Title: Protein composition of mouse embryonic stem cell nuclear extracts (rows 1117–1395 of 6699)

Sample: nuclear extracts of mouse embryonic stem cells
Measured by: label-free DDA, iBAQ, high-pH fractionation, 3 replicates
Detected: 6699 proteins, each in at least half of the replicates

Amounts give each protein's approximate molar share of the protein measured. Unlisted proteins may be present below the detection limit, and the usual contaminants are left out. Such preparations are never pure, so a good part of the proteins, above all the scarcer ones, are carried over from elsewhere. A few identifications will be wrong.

Klf5 (Krueppel-like factor 5): 0.013%; Srsf9 (Serine/arginine-rich splicing factor 9): 0.013%; Drg1 (Developmentally-regulated GTP-binding protein 1): 0.013%; Kpna6 (Importin subunit alpha-7): 0.013%; Cltb (Clathrin light chain B): 0.013%; Stk24 (Serine/threonine-protein kinase 24): 0.013%; Scaf11 (SR-related CTD-associated factor 11): 0.013%; Thoc7 (THO complex subunit 7 homolog): 0.013%; Dad1 (Dolichyl-diphosphooligosaccharide--protein glycosyltransferase subunit DAD1): 0.013%; Mthfd1l (Monofunctional C1-tetrahydrofolate synthase, mitochondrial): 0.013%.
Mrpl46 (Large ribosomal subunit protein mL46): 0.013%; Znf830 (Zinc finger protein 830): 0.013%; Pdha1 (Pyruvate dehydrogenase E1 component subunit alpha, somatic form, mitochondrial): 0.013%; Atp1a1 (Sodium/potassium-transporting ATPase subunit alpha-1): 0.013%; Taf4 (TATA-box binding protein associated factor 4): 0.013%; Srp72 (Signal recognition particle subunit SRP72): 0.013%; Atp6v1b2 (V-type proton ATPase subunit B, brain isoform): 0.013%; Acly (ATP-citrate synthase): 0.013%; Mphosph8 (M-phase phosphoprotein 8): 0.013%; Rest (RE1-silencing transcription factor): 0.013%.
Zcchc8 (Zinc finger CCHC domain-containing protein 8): 0.013%; Dnajb6 (DnaJ homolog subfamily B member 6): 0.013%; Pin4 (Peptidyl-prolyl cis-trans isomerase NIMA-interacting 4): 0.013%; Nfyb (Nuclear transcription factor Y subunit beta): 0.013%; Tmem209 (Transmembrane protein 209): 0.013%; Atf1 (Cyclic AMP-dependent transcription factor ATF-1): 0.013%; Pdcd6 (Programmed cell death protein 6): 0.013%; Clint1 (Clathrin interactor 1): 0.013%; Tfrc (Transferrin receptor protein 1): 0.013%; Eif5b (Eukaryotic translation initiation factor 5B): 0.013%.
Rprd2 (Regulation of nuclear pre-mRNA domain-containing protein 2): 0.013%; Mrps35 (Small ribosomal subunit protein mS35): 0.013%; Yme1l1 (ATP-dependent zinc metalloprotease YME1L1): 0.013%; Dync1li1 (Cytoplasmic dynein 1 light intermediate chain 1): 0.013%; Mrps25 (Small ribosomal subunit protein mS25): 0.013%; Znf296 (Zinc finger protein 296): 0.013%; Naa50 (N-alpha-acetyltransferase 50): 0.013%; Usf1 (Upstream stimulatory factor 1): 0.012%; Arpc4 (Actin-related protein 2/3 complex subunit 4): 0.012%; Ptges3 (Prostaglandin E synthase 3): 0.012%.
Basp1 (Brain acid soluble protein 1): 0.012%; Srp14 (Signal recognition particle 14 kDa protein): 0.012%; Dync1i2 (Cytoplasmic dynein 1 intermediate chain 2): 0.012%; Epn2 (Epsin-2): 0.012%; Mrpl11 (Large ribosomal subunit protein uL11m): 0.012%; Coa3 (Cytochrome c oxidase assembly factor 3 homolog, mitochondrial): 0.012%; Ddb1 (DNA damage-binding protein 1): 0.012%; Atxn10 (Ataxin-10): 0.012%; Thoc5 (THO complex subunit 5 homolog): 0.012%; Pcnp (PEST proteolytic signal-containing nuclear protein): 0.012%.
Ythdc1 (YTH domain-containing protein 1): 0.012%; Ctnnb1 (Catenin beta-1): 0.012%; Pias4 (E3 SUMO-protein ligase PIAS4): 0.012%; Anp32a (Acidic leucine-rich nuclear phosphoprotein 32 family member A): 0.012%; Cmss1 (Protein CMSS1): 0.012%; Prrc2c (Protein PRRC2C): 0.012%; Kpna4 (Importin subunit alpha-3): 0.012%; Ppp1r12a (Protein phosphatase 1 regulatory subunit 12A): 0.012%; Dnajc9 (DnaJ homolog subfamily C member 9): 0.012%; Ash2l (Set1/Ash2 histone methyltransferase complex subunit ASH2): 0.012%.
Rrbp1 (Ribosome-binding protein 1): 0.012%; Leo1 (RNA polymerase-associated protein LEO1): 0.012%; Smpd4 (Sphingomyelin phosphodiesterase 4): 0.012%; Epb41l2 (Band 4.1-like protein 2): 0.012%; Nsun5 (28S rRNA (cytosine-C(5))-methyltransferase): 0.012%; Tmem256 (Transmembrane protein 256): 0.012%; Srsf4 (Serine/arginine-rich splicing factor 4): 0.012%; Ndufs5 (NADH dehydrogenase [ubiquinone] iron-sulfur protein 5): 0.012%; Hspb1 (Heat shock protein beta-1): 0.012%; Slu7 (Pre-mRNA-splicing factor SLU7): 0.012%.
Thoc6 (THO complex subunit 6 homolog): 0.012%; Mta3 (Metastasis-associated protein MTA3): 0.012%; Sap30bp (SAP30-binding protein): 0.012%; Dlat (Dihydrolipoyllysine-residue acetyltransferase component of pyruvate dehydrogenase complex, mitochondrial): 0.012%; Sec11a (Signal peptidase complex catalytic subunit SEC11A): 0.012%; Maz (Myc-associated zinc finger protein): 0.012%; Macroh2a2 (Core histone macro-H2A.2): 0.012%; Wiz (Widely-interspaced zinc finger motifs): 0.012%; Dbnl (Drebrin-like protein): 0.012%; Exosc9 (Exosome complex component RRP45): 0.012%.
Brd9 (Bromodomain-containing protein 9): 0.012%; Ell (RNA polymerase II elongation factor ELL): 0.012%; Zc3h15 (Zinc finger CCCH domain-containing protein 15): 0.012%; Prpf38b (Pre-mRNA-splicing factor 38B): 0.012%; Mrpl10 (Large ribosomal subunit protein uL10m): 0.012%; Ap2a1 (AP-2 complex subunit alpha-1): 0.012%; Zmat2 (Zinc finger matrin-type protein 2): 0.012%; Wapl (Wings apart-like protein homolog): 0.012%; Vapb (Vesicle-associated membrane protein-associated protein B): 0.012%; Ube2l3 (Ubiquitin-conjugating enzyme E2 L3): 0.012%.
Tcea3 (Transcription elongation factor A protein 3): 0.012%; Selenoh (Selenoprotein H): 0.012%; Cpsf3 (Cleavage and polyadenylation specificity factor subunit 3): 0.011%; Ddx50 (ATP-dependent RNA helicase DDX50): 0.011%; Psmd11 (26S proteasome non-ATPase regulatory subunit 11): 0.011%; Mrps22 (Small ribosomal subunit protein mS22): 0.011%; Cdca7 (Cell division cycle-associated protein 7): 0.011%; Irf2bp2 (Interferon regulatory factor 2-binding protein 2): 0.011%; Ifitm3 (Interferon-induced transmembrane protein 3): 0.011%; Septin1 (Septin-1): 0.011%.
Tmem11 (Transmembrane protein 11, mitochondrial): 0.011%; Igf2bp2 (Insulin-like growth factor 2 mRNA-binding protein 2): 0.011%; Bptf (Bromodomain PHD finger transcription factor): 0.011%; Atp6v1a (V-type proton ATPase catalytic subunit A): 0.011%; Wdr1 (WD repeat-containing protein 1): 0.011%; Phf23 (PHD finger protein 23): 0.011%; Mphosph6 (M-phase phosphoprotein 6): 0.011%; Znf622 (Cytoplasmic 60S subunit biogenesis factor ZNF622): 0.011%; Ndufs4 (NADH dehydrogenase [ubiquinone] iron-sulfur protein 4, mitochondrial): 0.011%; Nle1 (Notchless protein homolog 1): 0.011%.
Slc3a2 (Amino acid transporter heavy chain SLC3A2): 0.011%; Spout1 (28S rRNA (uridine-N(3))-methyltransferase): 0.011%; Anxa7 (Annexin A7): 0.011%; Terf1 (Telomeric repeat-binding factor 1): 0.011%; Ncapd2 (Condensin complex subunit 1): 0.011%; Dhx8 (ATP-dependent RNA helicase DHX8): 0.011%; Nes (Nestin): 0.011%; Rfc3 (Replication factor C subunit 3): 0.011%; Racgap1 (Rac GTPase-activating protein 1): 0.011%; Pex14 (Peroxisomal membrane protein PEX14): 0.011%.
Gm20390 (Nucleoside diphosphate kinase): 0.011%; Naa40 (N-alpha-acetyltransferase 40): 0.011%; Orc4 (Origin recognition complex subunit 4): 0.011%; Pcgf6 (Polycomb group RING finger protein 6): 0.011%; Fam133b (Protein FAM133B): 0.011%; Tbrg4 (FAST kinase domain-containing protein 4): 0.011%; Eif4e (Eukaryotic translation initiation factor 4E): 0.011%; Ptcd3 (Small ribosomal subunit protein mS39): 0.011%; Pdcd10 (Programmed cell death protein 10): 0.011%; Polr2d (DNA-directed RNA polymerase II subunit RPB4): 0.011%.
Znf568 (Zinc finger protein 568): 0.011%; Gpd2 (Glycerol-3-phosphate dehydrogenase, mitochondrial): 0.011%; Psmc3 (26S proteasome regulatory subunit 6A): 0.011%; Psrc1 (Proline/serine-rich coiled-coil protein 1): 0.011%; Nop9 (Nucleolar protein 9): 0.011%; Cand1 (Cullin-associated NEDD8-dissociated protein 1): 0.011%; Sun1 (SUN domain-containing protein 1): 0.011%; Dhodh (Dihydroorotate dehydrogenase (quinone), mitochondrial): 0.011%; Lsm7 (U6 snRNA-associated Sm-like protein LSm7): 0.011%; Nosip (Nitric oxide synthase-interacting protein): 0.011%.
Ppid (Peptidyl-prolyl cis-trans isomerase D): 0.011%; Chmp1a (Charged multivesicular body protein 1a): 0.011%; Brd8 (Bromodomain-containing protein 8): 0.011%; Epop (Elongin BC and Polycomb repressive complex 2-associated protein): 0.011%; Pwwp3a (PWWP domain-containing DNA repair factor 3A): 0.011%; Rdx (Radixin): 0.011%; Rsf1 (Remodeling and spacing factor 1): 0.011%; Fam50a (Protein FAM50A): 0.011%; Ncbp2 (Nuclear cap-binding protein subunit 2): 0.011%; Atp6v1e1 (V-type proton ATPase subunit E 1): 0.011%.
Dnaja3 (DnaJ homolog subfamily A member 3, mitochondrial): 0.011%; Custos (Protein CUSTOS): 0.011%; Cdca5 (Sororin): 0.011%; Ndufb8 (NADH dehydrogenase [ubiquinone] 1 beta subcomplex subunit 8, mitochondrial): 0.011%; Bud13 (BUD13 homolog): 0.011%; Sall1 (Sal-like protein 1): 0.011%; Bend3 (BEN domain-containing protein 3): 0.011%; Iws1 (Protein IWS1 homolog): 0.011%; Polr2i (DNA-directed RNA polymerase II subunit RPB9): 0.011%; Psmd7 (26S proteasome non-ATPase regulatory subunit 7): 0.011%.
Riox1 (Ribosomal oxygenase 1): 0.011%; Bzw1 (eIF5-mimic protein 2): 0.011%; Impdh2 (Inosine-5'-monophosphate dehydrogenase 2): 0.01%; Capza1 (F-actin-capping protein subunit alpha-1): 0.01%; Usp7 (Ubiquitin carboxyl-terminal hydrolase 7): 0.01%; Cdc40 (Pre-mRNA-processing factor 17): 0.01%; Phf11 (PHD finger protein 11): 0.01%; Usp10 (Ubiquitin carboxyl-terminal hydrolase 10): 0.01%; Jup (Junction plakoglobin): 0.01%; Pnkp (Bifunctional polynucleotide phosphatase/kinase): 0.01%.
Hp1bp3 (Heterochromatin protein 1-binding protein 3): 0.01%; Hsd17b4 (Peroxisomal multifunctional enzyme type 2): 0.01%; Atf7ip (Activating transcription factor 7-interacting protein 1): 0.01%; Hsp90b1 (Endoplasmin): 0.01%; Aimp1 (Aminoacyl tRNA synthase complex-interacting multifunctional protein 1): 0.01%; Ppil2 (RING-type E3 ubiquitin-protein ligase PPIL2): 0.01%; Gnb2 (Guanine nucleotide-binding protein G(I)/G(S)/G(T) subunit beta-2): 0.01%; Riox2 (Ribosomal oxygenase 2): 0.01%; Aurka (Aurora kinase A): 0.01%; Thoc2 (THO complex subunit 2): 0.01%.
Znf326 (DBIRD complex subunit ZNF326): 0.01%; Rab5c (Ras-related protein Rab-5C): 0.01%; Armc10 (Armadillo repeat-containing protein 10): 0.01%; Ola1 (Obg-like ATPase 1): 0.01%; Psmc4 (26S proteasome regulatory subunit 6B): 0.01%; Hmgn5 (High mobility group nucleosome-binding domain-containing protein 5): 0.01%; Kdm3a (Lysine-specific demethylase 3A): 0.01%; Ndufa2 (NADH dehydrogenase [ubiquinone] 1 alpha subcomplex subunit 2): 0.01%; Zc3h4 (Zinc finger CCCH domain-containing protein 4): 0.01%; Chaf1b (Chromatin assembly factor 1 subunit B): 0.01%.
Mrps23 (Small ribosomal subunit protein mS23): 0.01%; Fam32a (Protein FAM32A): 0.01%; Tpm1 (Tropomyosin 1, alpha): 0.01%; Dcp1a (mRNA-decapping enzyme 1A): 0.01%; Mrpl28 (Large ribosomal subunit protein bL28m): 0.01%; Med19 (Mediator of RNA polymerase II transcription subunit 19): 0.01%; Prc1 (Protein regulator of cytokinesis 1): 0.01%; Mrpl1 (Large ribosomal subunit protein uL1m): 0.01%; Tmem214 (Transmembrane protein 214): 0.01%; Atp13a1 (Endoplasmic reticulum transmembrane helix translocase): 0.01%.
Dcakd (Dephospho-CoA kinase domain-containing protein): 0.01%; Scaf4 (SR-related and CTD-associated factor 4): 0.01%; Vps72 (Vacuolar protein sorting-associated protein 72 homolog): 0.01%; Urb1 (Nucleolar pre-ribosomal-associated protein 1): 0.01%; Arcn1 (Coatomer subunit delta): 0.01%; Med15 (Mediator of RNA polymerase II transcription subunit 15): 0.01%; Cope (Coatomer subunit epsilon): 0.01%; Etfb (Electron transfer flavoprotein subunit beta): 0.01%; Agps (Alkyldihydroxyacetonephosphate synthase, peroxisomal): 0.01%; Sugt1 (Protein SGT1 homolog): 0.0099%.
Gtf2f2 (General transcription factor IIF subunit 2): 0.0099%; Daxx (Death domain-associated protein 6): 0.0099%; Ndufa7 (NADH dehydrogenase [ubiquinone] 1 alpha subcomplex subunit 7): 0.0099%; Irf2bpl (Probable E3 ubiquitin-protein ligase IRF2BPL): 0.0099%; Zmym2 (Zinc finger MYM-type protein 2): 0.0099%; Tasor (Protein TASOR): 0.0099%; Tmem41b (Transmembrane protein 41B): 0.0099%; Vps35 (Vacuolar protein sorting-associated protein 35): 0.0099%; Smarcd2 (SWI/SNF-related matrix-associated actin-dependent regulator of chromatin subfamily D member 2): 0.0098%; Rrp36 (rRNA biogenesis protein RRP36): 0.0098%.
Tefm (Transcription elongation factor, mitochondrial): 0.0098%; Ufm1 (Ubiquitin-fold modifier 1): 0.0098%; Exosc1 (Exosome complex component CSL4): 0.0098%; Bcl7b (B-cell CLL/lymphoma 7 protein family member B): 0.0098%; Scaf8 (SR-related and CTD-associated factor 8): 0.0098%; Actr1b (Beta-centractin): 0.0098%; Sdhb (Succinate dehydrogenase [ubiquinone] iron-sulfur subunit, mitochondrial): 0.0098%; Zc3h13 (Zinc finger CCCH domain-containing protein 13): 0.0098%; Eps15l1 (Epidermal growth factor receptor substrate 15-like 1): 0.0098%; Agk (Acylglycerol kinase, mitochondrial): 0.0098%.
Kif20b (Kinesin-like protein KIF20B): 0.0097%; Ipo5 (Importin-5): 0.0097%; Vamp3 (Vesicle-associated membrane protein 3): 0.0097%; Atp5mj (ATP synthase F(0) complex subunit j, mitochondrial): 0.0097%; Srpk1 (SRSF protein kinase 1): 0.0097%; Nepro (Nucleolus and neural progenitor protein): 0.0097%; Csnk2a2 (Casein kinase II subunit alpha'): 0.0097%; Mtx1 (Metaxin-1): 0.0097%; Rbm33 (RNA-binding protein 33): 0.0097%; Bcl7c (B cell CLL/lymphoma 7C): 0.0097%.
Nusap1 (Nucleolar and spindle-associated protein 1): 0.0097%; Chchd3 (MICOS complex subunit Mic19): 0.0097%; Zmym4 (Zinc finger MYM-type protein 4): 0.0096%; Mrps28 (Small ribosomal subunit protein bS1m): 0.0096%; Ythdf3 (YTH domain-containing family protein 3): 0.0096%; Sqstm1 (Sequestosome-1): 0.0096%; Ctdspl2 (CTD small phosphatase-like protein 2): 0.0096%; Parn (Poly(A)-specific ribonuclease PARN): 0.0096%; Sinhcaf (SIN3-HDAC complex-associated factor): 0.0096%; Phf3 (PHD finger protein 3): 0.0096%.
Kdm4c (Lysine-specific demethylase 4C): 0.0096%; Kdm5b (Lysine-specific demethylase 5B): 0.0096%; Inip (SOSS complex subunit C): 0.0096%; Hspa14 (Heat shock 70 kDa protein 14): 0.0095%; Birc5 (Baculoviral IAP repeat-containing protein 5): 0.0095%; Strbp (Spermatid perinuclear RNA-binding protein): 0.0095%; Nsf (Vesicle-fusing ATPase): 0.0095%; Rpa1 (Replication protein A 70 kDa DNA-binding subunit): 0.0095%; Atp5if1 (ATPase inhibitor, mitochondrial): 0.0095%; Lsm2 (U6 snRNA-associated Sm-like protein LSm2): 0.0094%.
Utp23 (rRNA-processing protein UTP23 homolog): 0.0094%; Sdhc (Succinate dehydrogenase cytochrome b560 subunit, mitochondrial): 0.0094%; Dap3 (Small ribosomal subunit protein mS29): 0.0094%; Mrps34 (Small ribosomal subunit protein mS34): 0.0094%; Polb (DNA polymerase beta): 0.0094%; Ing4 (Inhibitor of growth protein 4): 0.0094%; Polr1a (DNA-directed RNA polymerase I subunit RPA1): 0.0094%; Arf1/Arf3/Arf2 (ADP-ribosylation factor 1): 0.0094%; Fiz1 (Flt3-interacting zinc finger protein 1): 0.0094%; Ythdf2 (YTH domain-containing family protein 2): 0.0093%.
Apool (MICOS complex subunit Mic27): 0.0093%; Htatsf1 (17S U2 SnRNP complex component HTATSF1): 0.0093%; Arhgdia (Rho GDP-dissociation inhibitor 1): 0.0093%; Stag2 (Cohesin subunit SA-2): 0.0093%; Maoa (Amine oxidase [flavin-containing] A): 0.0093%; Snip1 (Smad nuclear-interacting protein 1): 0.0092%; Mrpl16 (Large ribosomal subunit protein uL16m): 0.0092%; Far1 (Fatty acyl-CoA reductase 1): 0.0092%; Cebpg (CCAAT/enhancer-binding protein gamma): 0.0092%, seen in 2 of 3.